PF3D7_0602600, SAC3 domain-containing protein, putative, Plasmodium falciparum

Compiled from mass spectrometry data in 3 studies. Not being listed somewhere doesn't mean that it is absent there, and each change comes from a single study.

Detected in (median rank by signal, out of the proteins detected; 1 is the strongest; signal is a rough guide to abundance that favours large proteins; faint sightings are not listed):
• gametocytes	rank 940 of 4300 (1 study)
• asexual blood stage (Plasmodium falciparum with Homo sapiens)	rank 1900 of 5900 (1 study)
• cultured cells	rank 1700 of 3800 (2 studies, 1600 to 1800)